Title: Rattus norvegicus Ras-related protein Rab-25 (Rab25)

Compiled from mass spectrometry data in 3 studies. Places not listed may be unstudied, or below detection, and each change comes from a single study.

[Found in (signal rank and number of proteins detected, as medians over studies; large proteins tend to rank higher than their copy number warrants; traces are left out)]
- submandibular gland — rank 1800 of 4700 (1 study)
- kidney tubules — rank 3000 of 5900 (1 study)
- neurointermediate lobe of pituitary — rank 4300 of 6800 (1 study)